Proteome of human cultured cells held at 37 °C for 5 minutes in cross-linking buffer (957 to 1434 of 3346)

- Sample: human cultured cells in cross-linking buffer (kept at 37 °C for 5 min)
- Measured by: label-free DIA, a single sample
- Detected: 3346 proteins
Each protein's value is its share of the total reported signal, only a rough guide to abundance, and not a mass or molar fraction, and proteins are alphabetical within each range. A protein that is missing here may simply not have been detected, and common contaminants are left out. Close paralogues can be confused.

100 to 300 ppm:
symbol	name
AARS2	Alanine--tRNA ligase, mitochondrial
ABCD3	ATP-binding cassette sub-family D member 3
ABCE1	ATP-binding cassette sub-family E member 1
ABCF1	ATP-binding cassette sub-family F member 1
ABCF2	ATP-binding cassette sub-family F member 2
ACIN1	Apoptotic chromatin condensation inducer in the nucleus
ACSL1	Long-chain-fatty-acid--CoA ligase 1
ACTR1A	Alpha-centractin
ACTR1B/ACTR1A	Beta-centractin
AFG3L2	Mitochondrial inner membrane m-AAA protease component AFG3L2
AGL	Glycogen debranching enzyme
AGPS	Alkyldihydroxyacetonephosphate synthase, peroxisomal
AHCTF1	Protein ELYS
AIMP2	Aminoacyl tRNA synthase complex-interacting multifunctional protein 2
ALDH3A2	Aldehyde dehydrogenase family 3 member A2
ALDH9A1	4-trimethylaminobutyraldehyde dehydrogenase
AMPD2	AMP deaminase 2
AP2M1	AP-2 complex subunit mu
API5	Apoptosis inhibitor 5
APOO	MICOS complex subunit MIC26
ARHGDIA	Rho GDP-dissociation inhibitor 1
ARID2	AT-rich interactive domain-containing protein 2
ARL3	ADP-ribosylation factor-like protein 3
ARL6IP5	PRA1 family protein 3
ATP2B1	Plasma membrane calcium-transporting ATPase 1
ATP5MF	ATP synthase F(0) complex subunit f, mitochondrial
BAG6	Large proline-rich protein BAG6
BCAP31	B-cell receptor-associated protein 31
BLMH	Bleomycin hydrolase
BOP1	Ribosome biogenesis protein BOP1
BUB3	Mitotic checkpoint protein BUB3
CACYBP	Calcyclin-binding protein
CAPN2	Calpain-2 catalytic subunit
CAPZA1	F-actin-capping protein subunit alpha-1
CAVIN1	Caveolae-associated protein 1
CBR1	Carbonyl reductase [NADPH] 1
CBS	Cystathionine beta-synthase
CD320	CD320 antigen
CD59	CD59 glycoprotein
CDC5L	Cell division cycle 5-like protein
CELF1	CUGBP Elav-like family member 1
CENPV	Centromere protein V
CHAMP1	Chromosome alignment-maintaining phosphoprotein 1
CHCHD3	MICOS complex subunit MIC19
CHD4	Chromodomain-helicase-DNA-binding protein 4
CKAP5	Cytoskeleton-associated protein 5
CLPX	ATP-dependent clpX-like chaperone, mitochondrial
CNOT1	CCR4-NOT transcription complex subunit 1
CNOT2	CCR4-NOT transcription complex subunit 2
COPE	Coatomer subunit epsilon
COPS4	COP9 signalosome complex subunit 4
COPZ1	Coatomer subunit zeta-1
CORO1C	Coronin-1C
COX6B1	Cytochrome c oxidase subunit 6B1
CPD	Carboxypeptidase D
CPSF3	Cleavage and polyadenylation specificity factor subunit 3
CPSF6	Cleavage and polyadenylation specificity factor subunit 6
CPSF7	Cleavage and polyadenylation specificity factor subunit 7
CTNNA1	Catenin alpha-1
CTPS2	CTP synthase 2
CTR9	RNA polymerase-associated protein CTR9 homolog
CTSB	Cathepsin B
CTSC	Dipeptidyl peptidase 1
CUL4A/CUL4B	Cullin-4A
DAZAP1	DAZ-associated protein 1
DBN1	Drebrin
DDX39B	Spliceosome RNA helicase DDX39B
DDX50/DDX21	ATP-dependent RNA helicase DDX50
DERA	Deoxyribose-phosphate aldolase
DHX57	Putative ATP-dependent RNA helicase DHX57
DHX8	ATP-dependent RNA helicase DHX8
DNAJA3	DnaJ homolog subfamily A member 3, mitochondrial
DNAJB11	DnaJ homolog subfamily B member 11
DNAJB4	DnaJ homolog subfamily B member 4
DNAJC13	DnaJ homolog subfamily C member 13
DNASE2	Deoxyribonuclease-2-alpha
DNMT1	DNA (cytosine-5)-methyltransferase 1
DNPEP	Aspartyl aminopeptidase
DPP3	Dipeptidyl peptidase 3
DSG2	Desmoglein-2
DTX3L	E3 ubiquitin-protein ligase DTX3L
EDC4	Enhancer of mRNA-decapping protein 4
EEA1	Early endosome antigen 1
EFHD2	EF-hand domain-containing protein D2
EIF3K	Eukaryotic translation initiation factor 3 subunit K
EIF4B	Eukaryotic translation initiation factor 4B
EMD	Emerin
EMG1	Ribosomal RNA small subunit methyltransferase NEP1
ERAL1	GTPase Era, mitochondrial
ERGIC1	Endoplasmic reticulum-Golgi intermediate compartment protein 1
ERO1A	ERO1-like protein alpha
ETF1	Eukaryotic peptide chain release factor subunit 1
EWSR1	RNA-binding protein EWS
EXOSC10	Exosome complex component 10
EXOSC2	Exosome complex component RRP4
FARSA	Phenylalanine--tRNA ligase alpha subunit
FDFT1	Squalene synthase
FKBP2	Peptidyl-prolyl cis-trans isomerase FKBP2
FMR1/FXR2/FXR1	Fragile X messenger ribonucleoprotein 1
GALNS	N-acetylgalactosamine-6-sulfatase
GAR1	H/ACA ribonucleoprotein complex subunit 1
GDE1	Glycerophosphodiester phosphodiesterase 1
GEMIN5	Gem-associated protein 5
GET3	ATPase GET3
GGCX	Vitamin K-dependent gamma-carboxylase
GLG1	Golgi apparatus protein 1
GNA14/GNAQ/GNA11	Guanine nucleotide-binding protein subunit alpha-14
GNAI3	Guanine nucleotide-binding protein G(i) subunit alpha-3
GNB1/GNB2/GNB3/…	Guanine nucleotide-binding protein G(I)/G(S)/G(T) subunit beta-1
GOLGB1	Golgin subfamily B member 1
GOLM1	Golgi membrane protein 1
GPS1	COP9 signalosome complex subunit 1
GPX1	Glutathione peroxidase 1
HARS1	Histidine--tRNA ligase, cytoplasmic
HAT1	Histone acetyltransferase type B catalytic subunit
HCCS	Holocytochrome c-type synthase
HDAC1/HDAC2	Histone deacetylase 1
HEXA	Beta-hexosaminidase subunit alpha
HINT2	Adenosine 5'-monophosphoramidase HINT2
HMGCS1	Hydroxymethylglutaryl-CoA synthase, cytoplasmic
HNRNPDL	Heterogeneous nuclear ribonucleoprotein D-like
HNRNPH2	Heterogeneous nuclear ribonucleoprotein H2
HP1BP3	Heterochromatin protein 1-binding protein 3
HPRT1	Hypoxanthine-guanine phosphoribosyltransferase
ILVBL	2-hydroxyacyl-CoA lyase 2
IPO4	Importin-4
ITPR2/ITPR1/ITPR3	Inositol 1,4,5-trisphosphate-gated calcium channel ITPR2
KDM1A	Lysine-specific histone demethylase 1A
KIF5A/KIF5C/KIF5B	Kinesin heavy chain isoform 5A
KRR1	KRR1 small subunit processome component homolog
L1CAM	Neural cell adhesion molecule L1
LGALS3	Galectin-3
LIMCH1	LIM and calponin homology domains-containing protein 1
LPCAT1	Lysophosphatidylcholine acyltransferase 1
LSM7	U6 snRNA-associated Sm-like protein LSm7
LUC7L/LUC7L2	Putative RNA-binding protein Luc7-like 1
MAT1A/MAT2A	S-adenosylmethionine synthase isoform type-1
MBOAT7	Membrane-bound acylglycerophosphatidylinositol O-acyltransferase MBOAT7
MGAT2	Alpha-1,6-mannosyl-glycoprotein 2-beta-N-acetylglucosaminyltransferase
MPRIP	Myosin phosphatase Rho-interacting protein
MPST	3-mercaptopyruvate sulfurtransferase
MRPL19	Large ribosomal subunit protein bL19m
MRPL41	Large ribosomal subunit protein mL41
MRPS11	Small ribosomal subunit protein uS11m
MSLN	Mesothelin
MTCH2	Mitochondrial carrier homolog 2
MTDH	Protein LYRIC
MTHFD1L	Monofunctional C1-tetrahydrofolate synthase, mitochondrial
MYDGF	Myeloid-derived growth factor
MYO19	Unconventional myosin-XIX
NAA15	N-alpha-acetyltransferase 15, NatA auxiliary subunit
NAPA	Alpha-soluble NSF attachment protein
NCAPH	Condensin complex subunit 2
NDUFB10	NADH dehydrogenase [ubiquinone] 1 beta subcomplex subunit 10
NDUFS2	NADH dehydrogenase [ubiquinone] iron-sulfur protein 2, mitochondrial
NELFA	Negative elongation factor A
NHERF1	Na(+)/H(+) exchange regulatory cofactor NHE-RF1
NHSL3	NHS-like protein 3
NIBAN2	Protein Niban 2
NIPSNAP3A	Protein NipSnap homolog 3A
NNT	NAD(P) transhydrogenase, mitochondrial
NPEPPSL1	Puromycin-sensitive aminopeptidase-like protein
NPM3	Nucleoplasmin-3
NUDT21	Cleavage and polyadenylation specificity factor subunit 5
NUDT5	ADP-sugar pyrophosphatase
NUP160	Nuclear pore complex protein Nup160
NUP188	Nucleoporin NUP188
NUP85	Nuclear pore complex protein Nup85
NXF1	Nuclear RNA export factor 1
OGDHL/OGDH	2-oxoglutarate dehydrogenase-like, mitochondrial
PABPC1/PABPC1L	Polyadenylate-binding protein 1
PACSIN3	Protein kinase C and casein kinase substrate in neurons protein 3
PAFAH1B3	Platelet-activating factor acetylhydrolase IB subunit alpha1
PAIP1	Polyadenylate-binding protein-interacting protein 1
PAPSS2	Bifunctional 3'-phosphoadenosine 5'-phosphosulfate synthase 2
PCYOX1	Prenylcysteine oxidase 1
PDCD11	Protein RRP5 homolog
PDIA5	Protein disulfide-isomerase A5
PDLIM1	PDZ and LIM domain protein 1
PDLIM5	PDZ and LIM domain protein 5
PDLIM7	PDZ and LIM domain protein 7
PELP1	Proline-, glutamic acid- and leucine-rich protein 1
PGD	6-phosphogluconate dehydrogenase, decarboxylating
PGLS	6-phosphogluconolactonase
PGRMC2	Membrane-associated progesterone receptor component 2
PHKB	Phosphorylase b kinase regulatory subunit beta
PLAA	Phospholipase A-2-activating protein
PLS3	Plastin-3
PMPCA	Mitochondrial-processing peptidase subunit alpha
PNN	Pinin
PNP	Purine nucleoside phosphorylase
POLDIP3	Polymerase delta-interacting protein 3
POLR2A	DNA-directed RNA polymerase II subunit RPB1
POP1	Ribonucleases P/MRP protein subunit POP1
PPA2	Inorganic pyrophosphatase 2, mitochondrial
PPID	Peptidyl-prolyl cis-trans isomerase D
PPM1G	Protein phosphatase 1G
PPP1R12A	Protein phosphatase 1 regulatory subunit 12A
PPP2R1B/PPP2R1A	Serine/threonine-protein phosphatase 2A 65 kDa regulatory subunit A beta isoform
PRCP	Lysosomal Pro-X carboxypeptidase
PRMT1	Protein arginine N-methyltransferase 1
PRMT5	Protein arginine N-methyltransferase 5
PRSS56	Serine protease 56
PSMB1	Proteasome subunit beta type-1
PSMB2	Proteasome subunit beta type-2
PSMB3	Proteasome subunit beta type-3
PSMD7	26S proteasome non-ATPase regulatory subunit 7
PSME2	Proteasome activator complex subunit 2
PSPC1	Paraspeckle component 1
PTGR1	Prostaglandin reductase 1
PTPRF	Receptor-type tyrosine-protein phosphatase F
PTRH2	Peptidyl-tRNA hydrolase 2, mitochondrial
PYCR2	Pyrroline-5-carboxylate reductase 2
QKI	KH domain-containing RNA-binding protein QKI
QSOX2	Sulfhydryl oxidase 2
RAB14	Ras-related protein Rab-14
RAB5B/RAB5A/RAB5C	Ras-related protein Rab-5B
RAB5C	Ras-related protein Rab-5C
RAD21	Double-strand-break repair protein rad21 homolog
RAD23B	UV excision repair protein RAD23 homolog B
RAE1	mRNA export factor RAE1
RALA/RALB	Ras-related protein Ral-A
RBBP7	Histone-binding protein RBBP7
RDH11	Retinol dehydrogenase 11
RFC1	Replication factor C subunit 1
RHOA	Transforming protein RhoA
RNPEP	Aminopeptidase B
ROCK2	Rho-associated protein kinase 2
RPL35A	Large ribosomal subunit protein eL33
RPL37A	Large ribosomal subunit protein eL43
RPL38	Large ribosomal subunit protein eL38
RPS27A	Ubiquitin-ribosomal protein eS31 fusion protein
RTRAF	RNA transcription, translation and transport factor protein
S100A11	Protein S100-A11
SAE1	SUMO-activating enzyme subunit 1
SAFB	Scaffold attachment factor B1
SAMM50	Sorting and assembly machinery component 50 homolog
SAP18	Histone deacetylase complex subunit SAP18
SART1	U4/U6.U5 tri-snRNP-associated protein 1
SEC63	Translocation protein SEC63 homolog
SF1	Splicing factor 1
SFN	14-3-3 protein sigma
SLC25A11	Mitochondrial 2-oxoglutarate/malate carrier protein
SLC43A3	Equilibrative nucleobase transporter 1
SMARCC1/SMARCC2	SWI/SNF complex subunit SMARCC1
SMCHD1	Structural maintenance of chromosomes flexible hinge domain-containing protein 1
SMU1	WD40 repeat-containing protein SMU1
SNRPA1	U2 small nuclear ribonucleoprotein A'
SNX2	Sorting nexin-2
SORD	Sorbitol dehydrogenase
SRP9	Signal recognition particle 9 kDa protein
SRSF10	Serine/arginine-rich splicing factor 10
SSR1	Translocon-associated protein subunit alpha
ST13/ST13P5	Hsc70-interacting protein
STAG2	Cohesin subunit SA-2
STAT3	Signal transducer and activator of transcription 3
STIM1	Stromal interaction molecule 1
STT3B	Dolichyl-diphosphooligosaccharide--protein glycosyltransferase subunit STT3B
STUB1	E3 ubiquitin-protein ligase CHIP
STXBP2	Syntaxin-binding protein 2
SUCLA2	Succinate--CoA ligase [ADP-forming] subunit beta, mitochondrial
SUCLG2	Succinate--CoA ligase [GDP-forming] subunit beta, mitochondrial
SUMF2	Inactive C-alpha-formylglycine-generating enzyme 2
TAF15/FUS	TATA-binding protein-associated factor 2N
TARS2	Threonine--tRNA ligase, mitochondrial
TIMM13	Mitochondrial import inner membrane translocase subunit Tim13
TIMM44	Mitochondrial import inner membrane translocase subunit TIM44
TLN2/TLN1	Talin-2
TMED4	Transmembrane emp24 domain-containing protein 4
TMEM33	Transmembrane protein 33
TMOD3	Tropomodulin-3
TMT1A	Thiol S-methyltransferase TMT1A
TMX1	Thioredoxin-related transmembrane protein 1
TOMM40	Mitochondrial import receptor subunit TOM40 homolog
TP53BP1	TP53-binding protein 1
TPD52	Tumor protein D52
TPD52L2	Tumor protein D54
TPP1	Tripeptidyl-peptidase 1
TPP2	Tripeptidyl-peptidase 2
TRA2B	Transformer-2 protein homolog beta
TRIM25	E3 ubiquitin/ISG15 ligase TRIM25
TRMT1	tRNA (guanine(26)-N(2))-dimethyltransferase
TRMT1L	tRNA (guanine(27)-N(2))-dimethyltransferase
TSFM	Elongation factor Ts, mitochondrial
TSG101	Tumor susceptibility gene 101 protein
TSR1	Pre-rRNA-processing protein TSR1 homolog
TST	Thiosulfate sulfurtransferase
TTC4	Tetratricopeptide repeat protein 4
TXN	Thioredoxin
TYMP	Thymidine phosphorylase
U2AF2	Splicing factor U2AF 65 kDa subunit
U2SURP	U2 snRNP-associated SURP motif-containing protein
UBQLN4/UBQLN1	Ubiquilin-4
UBR5	E3 ubiquitin-protein ligase UBR5
UMPS	Uridine 5'-monophosphate synthase
UNC45A	Protein unc-45 homolog A
UQCRB	Cytochrome b-c1 complex subunit 7
USP7	Ubiquitin carboxyl-terminal hydrolase 7
USP9X	Ubiquitin carboxyl-terminal hydrolase 9X
VPS26A	Vacuolar protein sorting-associated protein 26A
WDR1	WD repeat-containing protein 1
WDR77	Methylosome protein WDR77
XPO5	Exportin-5
XRN2	5'-3' exoribonuclease 2
YARS2	Tyrosine--tRNA ligase, mitochondrial
YBX1	Y-box-binding protein 1
YWHAB	14-3-3 protein beta/alpha

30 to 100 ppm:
gene	protein_name
ACAT2	Acetyl-CoA acetyltransferase, cytosolic
ACSF2	Medium-chain acyl-CoA ligase ACSF2, mitochondrial
AGK	Acylglycerol kinase, mitochondrial
AGO2	Protein argonaute-2
AHCYL1	S-adenosylhomocysteine hydrolase-like protein 1
AHCYL2/AHCYL1	Adenosylhomocysteinase 3
ANKHD1	Ankyrin repeat and KH domain-containing protein 1
ANXA4	Annexin A4
APIP	Methylthioribulose-1-phosphate dehydratase
APMAP	Adipocyte plasma membrane-associated protein
ARHGEF18	Rho guanine nucleotide exchange factor 18
ATP2B4	Plasma membrane calcium-transporting ATPase 4
ATP5PF	ATP synthase peripheral stalk subunit F6, mitochondrial
ATP6V1E1	V-type proton ATPase subunit E 1
ATXN10	Ataxin-10
BABAM2	BRISC and BRCA1-A complex member 2
BLVRB	Flavin reductase (NADPH)
CAPNS1	Calpain small subunit 1
CARS1	Cysteine--tRNA ligase, cytoplasmic
CBX5	Chromobox protein homolog 5
CDH10	Cadherin-10
CEPT1	Choline/ethanolaminephosphotransferase 1
CHMP4B	Charged multivesicular body protein 4b
CHORDC1	Cysteine and histidine-rich domain-containing protein 1
CIAPIN1	Anamorsin
CLPP	ATP-dependent Clp protease proteolytic subunit, mitochondrial
CNDP2	Cytosolic non-specific dipeptidase
COIL	Coilin
COPS2	COP9 signalosome complex subunit 2
CPT2	Carnitine O-palmitoyltransferase 2, mitochondrial
CRYZ	Quinone oxidoreductase
CSNK2A3/CSNK2A1	Casein kinase II subunit alpha 3
CSTF2T/CSTF2	Cleavage stimulation factor subunit 2 tau variant
CTNND1	Catenin delta-1
DCAF8	DDB1- and CUL4-associated factor 8
DDX6	Probable ATP-dependent RNA helicase DDX6
DHX16	Pre-mRNA-splicing factor ATP-dependent RNA helicase DHX16
DIS3	Exosome complex exonuclease RRP44
DNAJA1	DnaJ homolog subfamily A member 1
DNAJA2	DnaJ homolog subfamily A member 2
DNM2	Dynamin-2
DNM3/DNM2	Dynamin-3
DRG1	Developmentally-regulated GTP-binding protein 1
EGFR	Epidermal growth factor receptor
EIF5	Eukaryotic translation initiation factor 5
ELP1	Elongator complex protein 1
ERLIN1	Erlin-1
ERMP1	Endoplasmic reticulum metallopeptidase 1
FKBP15	FK506-binding protein 15
FKBP8	Peptidyl-prolyl cis-trans isomerase FKBP8
FLYWCH2	FLYWCH family member 2
GALNT6	Polypeptide N-acetylgalactosaminyltransferase 6
GALNT7	N-acetylgalactosaminyltransferase 7
GLO1	Lactoylglutathione lyase
GNAS	Guanine nucleotide-binding protein G(s) subunit alpha isoforms XLas
GRHPR	Glyoxylate reductase/hydroxypyruvate reductase
GRIPAP1	GRIP1-associated protein 1
GRSF1	G-rich sequence factor 1
GSPT1	Eukaryotic peptide chain release factor GTP-binding subunit ERF3A
GSPT2/GSPT1	Eukaryotic peptide chain release factor GTP-binding subunit ERF3B
HDHD5	Haloacid dehalogenase-like hydrolase domain-containing 5
HLA-C	HLA class I histocompatibility antigen, C alpha chain
ICAM1	Intercellular adhesion molecule 1
IDH3B	Isocitrate dehydrogenase [NAD] subunit beta, mitochondrial
IMP3	U3 small nucleolar ribonucleoprotein protein IMP3
INTS13	Integrator complex subunit 13
ISCA2	Iron-sulfur cluster assembly 2 homolog, mitochondrial
ISOC2	Isochorismatase domain-containing protein 2
ITGB5	Integrin beta-5
ITPR1	Inositol 1,4,5-trisphosphate-gated calcium channel ITPR1
JMJD6	Bifunctional arginine demethylase and lysyl-hydroxylase JMJD6
KLC2	Kinesin light chain 2
LAMP1	Lysosome-associated membrane glycoprotein 1
LYPLA1	Acyl-protein thioesterase 1
MACF1	Microtubule-actin cross-linking factor 1, isoforms 1/2/3/4/5
MAGED2	Melanoma-associated antigen D2
MAGOHB/MAGOH	Protein mago nashi homolog 2
MAGT1	Dolichyl-diphosphooligosaccharide--protein glycosyltransferase subunit MAGT1
MAPRE1	Microtubule-associated protein RP/EB family member 1
MARCKS	Myristoylated alanine-rich C-kinase substrate
ME2	NAD-dependent malic enzyme, mitochondrial
MFF	Mitochondrial fission factor
MLEC	Malectin
MRE11	Double-strand break repair protein MRE11
MRPL15	Large ribosomal subunit protein uL15m
MRPL39	Large ribosomal subunit protein mL39
MRPS27	Small ribosomal subunit protein mS27
MRPS9	Small ribosomal subunit protein uS9m
MYO1F	Unconventional myosin-If
NANS	N-acetylneuraminate-9-phosphate synthase
NCAPD2	Condensin complex subunit 1
NCKIPSD	NCK-interacting protein with SH3 domain
NDRG1	Protein NDRG1
NDUFA2	NADH dehydrogenase [ubiquinone] 1 alpha subcomplex subunit 2
NDUFA4	Cytochrome c oxidase subunit NDUFA4
NDUFA5	NADH dehydrogenase [ubiquinone] 1 alpha subcomplex subunit 5
NDUFV1	NADH dehydrogenase [ubiquinone] flavoprotein 1, mitochondrial
NFKB1	Nuclear factor NF-kappa-B p105 subunit
NHP2	H/ACA ribonucleoprotein complex subunit 2
NIFK	MKI67 FHA domain-interacting nucleolar phosphoprotein
NMT1	Glycylpeptide N-tetradecanoyltransferase 1
NOL6	Nucleolar protein 6
NUP35	Nucleoporin NUP35
OGT	UDP-N-acetylglucosamine--peptide N-acetylglucosaminyltransferase 110 kDa subunit
PCCB	Propionyl-CoA carboxylase beta chain, mitochondrial
PDAP1	28 kDa heat- and acid-stable phosphoprotein
PDCD10	Programmed cell death protein 10
PDCD5	Programmed cell death protein 5
PGAM5	Serine/threonine-protein phosphatase PGAM5, mitochondrial
PLD3	5'-3' exonuclease PLD3
PNPLA6	Patatin-like phospholipase domain-containing protein 6
POGLUT1	Protein O-glucosyltransferase 1
PPP1R7	Protein phosphatase 1 regulatory subunit 7
PPP2R5D	Serine/threonine-protein phosphatase 2A 56 kDa regulatory subunit delta isoform
PRPF31	U4/U6 small nuclear ribonucleoprotein Prp31
PSMD4	26S proteasome non-ATPase regulatory subunit 4
PSMD9	26S proteasome non-ATPase regulatory subunit 9
PTCD3	Small ribosomal subunit protein mS39
PTDSS1	Phosphatidylserine synthase 1
RAB18	Ras-related protein Rab-18
RAVER1	Ribonucleoprotein PTB-binding 1
RDX	Radixin
RETSAT	All-trans-retinol 13,14-reductase
RFC5	Replication factor C subunit 5
RNASEH2A	Ribonuclease H2 subunit A
RPP30	Ribonuclease P protein subunit p30
RRP8	Ribosomal RNA-processing protein 8
RRP9	U3 small nucleolar RNA-interacting protein 2
S100A10	Protein S100-A10
SAFB2/SAFB	Scaffold attachment factor B2
SCAMP3	Secretory carrier-associated membrane protein 3
SCFD1	Sec1 family domain-containing protein 1
SCO1	Protein SCO1 homolog, mitochondrial
SEC23IP	SEC23-interacting protein
SEPTIN7	Septin-7
SKIC2	Superkiller complex protein 2
SLC1A3	Excitatory amino acid transporter 1
SLC2A14/SLC2A3	Solute carrier family 2, facilitated glucose transporter member 14
SMN1	Survival motor neuron protein
SNRPD1	Small nuclear ribonucleoprotein Sm D1
SPAG9	C-Jun-amino-terminal kinase-interacting protein 4
SRM	Spermidine synthase
SRPRB	Signal recognition particle receptor subunit beta
SRSF11	Serine/arginine-rich splicing factor 11
SRSF6	Serine/arginine-rich splicing factor 6
STAT1	Signal transducer and activator of transcription 1-alpha/beta
STK24/STK25/STK26	Serine/threonine-protein kinase 24
STMN1	Stathmin
TBRG4	FAST kinase domain-containing protein 4
TECR	Very-long-chain enoyl-CoA reductase
TES	Testin
THEM6	Protein THEM6
TIAL1/TIA1	Nucleolysin TIAR
TIMM50	Mitochondrial import inner membrane translocase subunit TIM50
TMEM214	Transmembrane protein 214
TMX2	Thioredoxin-related transmembrane protein 2
TNKS1BP1	182 kDa tankyrase-1-binding protein
TPM1/TPM2	Tropomyosin alpha-1 chain
UBA52/RPS27A/UBB/…	Ubiquitin-ribosomal protein eL40 fusion protein
UBE2M	NEDD8-conjugating enzyme Ubc12
UBTF	Nucleolar transcription factor 1
UPF2	Regulator of nonsense transcripts 2
URI1	Unconventional prefoldin RPB5 interactor 1
USP19	Ubiquitin carboxyl-terminal hydrolase 19
USP9Y/USP9X	Ubiquitin carboxyl-terminal hydrolase 9Y
UTP18	U3 small nucleolar RNA-associated protein 18 homolog
VAPB	Vesicle-associated membrane protein-associated protein B/C
WDR36	WD repeat-containing protein 36
XPO7	Exportin-7
YES1	Tyrosine-protein kinase Yes
ZNF326	DBIRD complex subunit ZNF326